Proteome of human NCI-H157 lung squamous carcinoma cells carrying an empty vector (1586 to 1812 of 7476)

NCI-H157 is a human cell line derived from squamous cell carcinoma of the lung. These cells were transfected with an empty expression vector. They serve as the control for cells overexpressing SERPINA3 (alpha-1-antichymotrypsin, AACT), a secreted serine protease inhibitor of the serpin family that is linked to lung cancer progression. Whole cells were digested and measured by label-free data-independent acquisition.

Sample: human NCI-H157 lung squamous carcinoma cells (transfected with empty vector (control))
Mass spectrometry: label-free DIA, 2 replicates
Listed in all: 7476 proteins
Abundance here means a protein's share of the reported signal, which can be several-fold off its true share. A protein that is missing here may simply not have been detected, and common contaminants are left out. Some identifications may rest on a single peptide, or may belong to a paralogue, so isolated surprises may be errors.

1586. AP2A1 [O95782]	83 ppm
1587. ARF6 [P62330]	83 ppm
1588. NUP37 [Q8NFH4]	83 ppm
1589. MCU [Q8NE86]	83 ppm
1590. WDR3 [Q9UNX4]	83 ppm
1591. ANKRD18A [Q8IVF6]	83 ppm, detected in 1 of 2
1592. SART3 [Q15020]	83 ppm
1593. CHRAC1 [Q9NRG0]	82 ppm
1594. CTR9 [Q6PD62]	82 ppm
1595. GPAA1 [O43292]	82 ppm
1596. VASP [P50552]	82 ppm
1597. IMPDH1 [P20839]	82 ppm
1598. RDH11 [Q8TC12]	82 ppm
1599. PSMG2 [Q969U7]	82 ppm
1600. SMC3 [Q9UQE7]	82 ppm
1601. IMPA2 [O14732]	82 ppm
1602. TNPO2 [O14787]	82 ppm
1603. GBA1 [P04062]	82 ppm
1604. DYNC1LI2 [O43237]	82 ppm
1605. CORO1C [Q9ULV4]	81 ppm
1606. TAP1 [Q03518]	81 ppm
1607. BROX [Q5VW32]	81 ppm
1608. TNPO3 [Q9Y5L0]	81 ppm
1609. ARGLU1 [Q9NWB6]	81 ppm
1610. PMM2 [O15305]	81 ppm
1611. AUP1 [Q9Y679]	81 ppm
1612. H3C1 [P68431]	81 ppm
1613. NUP88 [Q99567]	81 ppm
1614. FAHD2A [Q96GK7]	81 ppm
1615. SNRPB2 [P08579]	81 ppm
1616. USP9X [Q93008]	80 ppm
1617. MAP2K2 [P36507]	80 ppm
1618. MAP2K1 [Q02750]	80 ppm
1619. IPO4 [Q8TEX9]	80 ppm
1620. HGH1 [Q9BTY7]	80 ppm
1621. TKFC [Q3LXA3]	80 ppm
1622. MRPL21 [Q7Z2W9]	80 ppm
1623. OSBPL3 [Q9H4L5]	80 ppm
1624. FARSB [Q9NSD9]	80 ppm
1625. ALDH2 [P05091]	80 ppm
1626. AP1M1 [Q9BXS5]	80 ppm
1627. LEO1 [Q8WVC0]	80 ppm
1628. XPO5 [Q9HAV4]	80 ppm
1629. RAB3D [O95716]	80 ppm
1630. SERF2 [P84101]	80 ppm
1631. MCTS1 [Q9ULC4]	80 ppm
1632. NUP188 [Q5SRE5]	80 ppm
1633. PAFAH1B2 [P68402]	80 ppm
1634. GAGE12H [A6NDE8]	80 ppm
1635. SCYL1 [Q96KG9]	79 ppm
1636. NUDCD1 [Q96RS6]	79 ppm
1637. POLD1 [P28340]	79 ppm
1638. CLMP [Q9H6B4]	79 ppm
1639. DLD [P09622]	79 ppm
1640. PRPF31 [Q8WWY3]	79 ppm
1641. SNW1 [Q13573]	79 ppm
1642. MTA2 [O94776]	79 ppm
1643. UGGT1 [Q9NYU2]	79 ppm
1644. CEBPB [P17676]	79 ppm
1645. MTIF2 [P46199]	79 ppm
1646. MLEC [Q14165]	79 ppm
1647. PLAA [Q9Y263]	79 ppm
1648. LPP [Q93052]	79 ppm
1649. SART1 [O43290]	78 ppm
1650. ELAC2 [Q9BQ52]	78 ppm
1651. BAIAP2 [Q9UQB8]	78 ppm
1652. RBM10 [P98175]	78 ppm
1653. STK24 [Q9Y6E0]	78 ppm
1654. NUFIP2 [Q7Z417]	78 ppm
1655. UBE2Z [Q9H832]	78 ppm
1656. MARCKSL1 [P49006]	78 ppm
1657. TBL2 [Q9Y4P3]	78 ppm
1658. APOO [Q9BUR5]	78 ppm
1659. PRPF3 [O43395]	78 ppm
1660. JMJD6 [Q6NYC1]	78 ppm
1661. APOL2 [Q9BQE5]	78 ppm
1662. HNRNPUL1 [Q9BUJ2]	78 ppm
1663. STRBP [Q96SI9]	78 ppm
1664. C11orf98 [E9PRG8]	78 ppm
1665. HCRTR1 [O43613]	78 ppm
1666. PRKAA1 [Q13131]	78 ppm
1667. QNG1 [Q5T6V5]	78 ppm
1668. PLEKHA6 [Q9Y2H5]	78 ppm
1669. SNX6 [Q9UNH7]	78 ppm
1670. CKAP5 [Q14008]	77 ppm
1671. DDX54 [Q8TDD1]	77 ppm
1672. REXO2 [Q9Y3B8]	77 ppm
1673. USP39 [Q53GS9]	77 ppm
1674. EXOSC9 [Q06265]	77 ppm
1675. EXOSC4 [Q9NPD3]	77 ppm
1676. TRIP10 [Q15642]	77 ppm
1677. RRP9 [O43818]	77 ppm
1678. SPART [Q8N0X7]	77 ppm
1679. NFKB2 [Q00653]	77 ppm
1680. DAP3 [P51398]	77 ppm
1681. SMAD2 [Q15796]	77 ppm
1682. TSNAX [Q99598]	77 ppm
1683. NCBP2 [P52298]	77 ppm
1684. IDE [P14735]	77 ppm
1685. HEXB [P07686]	77 ppm
1686. EIF4E [P06730]	77 ppm
1687. WDR70 [Q9NW82]	76 ppm
1688. ELOVL1 [Q9BW60]	76 ppm
1689. PTPN11 [Q06124]	76 ppm
1690. MANF [P55145]	76 ppm
1691. AK3 [Q9UIJ7]	76 ppm
1692. SIPA1 [Q96FS4]	76 ppm
1693. PDXK [O00764]	76 ppm
1694. SH3BGRL3 [Q9H299]	76 ppm
1695. MAN1B1 [Q9UKM7]	76 ppm
1696. NDUFAF3 [Q9BU61]	76 ppm
1697. MTHFS [P49914]	76 ppm
1698. THUMPD3 [Q9BV44]	76 ppm
1699. ADI1 [Q9BV57]	76 ppm
1700. CD2BP2 [O95400]	76 ppm
1701. AMPD2 [Q01433]	76 ppm
1702. PRXL2A [Q9BRX8]	76 ppm
1703. PKP3 [Q9Y446]	76 ppm
1704. TXLNA [P40222]	76 ppm
1705. CSNK2A2 [P19784]	76 ppm
1706. XPO7 [Q9UIA9]	76 ppm
1707. PRPF38A [Q8NAV1]	75 ppm
1708. NPLOC4 [Q8TAT6]	75 ppm
1709. SUCLA2 [Q9P2R7]	75 ppm
1710. IMPA1 [P29218]	75 ppm
1711. SCD [O00767]	75 ppm
1712. ERG28 [Q9UKR5]	75 ppm
1713. CBX5 [P45973]	75 ppm
1714. EHD2 [Q9NZN4]	75 ppm
1715. ZNF326 [Q5BKZ1]	75 ppm
1716. ADSL [P30566]	75 ppm
1717. MRPS34 [P82930]	75 ppm
1718. ACP2 [P11117]	75 ppm
1719. TRA2B [P62995]	74 ppm
1720. OSTC [Q9NRP0]	74 ppm
1721. SLC6A6 [P31641]	74 ppm
1722. PML [P29590]	74 ppm
1723. DDX20 [Q9UHI6]	74 ppm
1724. NDUFB5 [O43674]	74 ppm
1725. DYNLL1 [P63167]	74 ppm
1726. PYM1 [Q9BRP8]	74 ppm
1727. ACOT13 [Q9NPJ3]	74 ppm
1728. CHLSN [Q9BRJ6]	74 ppm
1729. ACBD3 [Q9H3P7]	74 ppm
1730. CHMP1A [Q9HD42]	74 ppm
1731. FERMT2 [Q96AC1]	74 ppm
1732. DDRGK1 [Q96HY6]	74 ppm
1733. NDUFA13 [Q9P0J0]	74 ppm
1734. ERCC3 [P19447]	73 ppm
1735. LYPLA1 [O75608]	73 ppm
1736. PAPSS1 [O43252]	73 ppm
1737. P3H1 [Q32P28]	73 ppm
1738. MSH3 [P20585]	73 ppm
1739. POLR2B [P30876]	73 ppm
1740. SPDL1 [Q96EA4]	73 ppm
1741. ACO2 [Q99798]	73 ppm
1742. ME1 [P48163]	73 ppm
1743. TMEM126A [Q9H061]	73 ppm
1744. RRP15 [Q9Y3B9]	73 ppm
1745. MAPK14 [Q16539]	73 ppm
1746. AK6 [Q9Y3D8]	73 ppm
1747. NAE1 [Q13564]	73 ppm
1748. TIMM44 [O43615]	73 ppm
1749. PPAN [Q9NQ55]	73 ppm
1750. CBFB [Q13951]	73 ppm
1751. SPNS1 [Q9H2V7]	73 ppm
1752. CARS2 [Q9HA77]	73 ppm
1753. PRPS2 [P11908]	73 ppm
1754. FAF1 [Q9UNN5]	73 ppm
1755. PNPO [Q9NVS9]	73 ppm
1756. SLC30A7 [Q8NEW0]	73 ppm
1757. LSM6 [P62312]	73 ppm
1758. CDK9 [P50750]	72 ppm
1759. RAE1 [P78406]	72 ppm
1760. WDR43 [Q15061]	72 ppm
1761. NUCB2 [P80303]	72 ppm
1762. LIN7C [Q9NUP9]	72 ppm
1763. STUB1 [Q9UNE7]	72 ppm
1764. ZC3H11A [O75152]	72 ppm
1765. SMARCE1 [Q969G3]	72 ppm
1766. MRPL58 [Q14197]	72 ppm
1767. ITPK1 [Q13572]	72 ppm
1768. GATAD2A [Q86YP4]	72 ppm
1769. RRP1 [P56182]	72 ppm
1770. GNAQ [P50148]	72 ppm
1771. CDK6 [Q00534]	72 ppm
1772. EGFR [P00533]	72 ppm
1773. RRAS2 [P62070]	72 ppm
1774. ACAD9 [Q9H845]	72 ppm
1775. BCAR1 [P56945]	72 ppm
1776. PTP4A2 [Q12974]	72 ppm
1777. RHOT2 [Q8IXI1]	72 ppm
1778. CLTCL1 [P53675]	72 ppm
1779. AKR7A2 [O43488]	72 ppm
1780. GMPPB [Q9Y5P6]	72 ppm
1781. NUP107 [P57740]	72 ppm
1782. KIFBP [Q96EK5]	71 ppm
1783. METAP1 [P53582]	71 ppm
1784. VBP1 [P61758]	71 ppm
1785. MAPK1 [P28482]	71 ppm
1786. PAIP2 [Q9BPZ3]	71 ppm
1787. SMARCC1 [Q92922]	71 ppm
1788. OSTF1 [Q92882]	71 ppm
1789. NDC1 [Q9BTX1]	71 ppm
1790. SEPTIN11 [Q9NVA2]	71 ppm
1791. UQCR10 [Q9UDW1]	71 ppm
1792. PAK1IP1 [Q9NWT1]	71 ppm
1793. NDUFAF4 [Q9P032]	71 ppm
1794. SLK [Q9H2G2]	71 ppm
1795. SLC38A1 [Q9H2H9]	71 ppm
1796. AHCYL1 [O43865]	71 ppm
1797. TAPBP [O15533]	71 ppm
1798. SCO1 [O75880]	71 ppm
1799. UNG [P13051]	71 ppm
1800. CAB39 [Q9Y376]	71 ppm
1801. LONP1 [P36776]	71 ppm
1802. SHMT1 [P34896]	71 ppm
1803. GCHFR [P30047]	71 ppm
1804. POLDIP2 [Q9Y2S7]	71 ppm
1805. SMN1 [Q16637]	71 ppm
1806. ACO1 [P21399]	71 ppm
1807. UBE2H [P62256]	71 ppm
1808. RAB34 [Q9BZG1]	70 ppm
1809. NCK1 [P16333]	70 ppm
1810. AP1G1 [O43747]	70 ppm
1811. KPNA3 [O00505]	70 ppm
1812. MTMR6 [Q9Y217]	70 ppm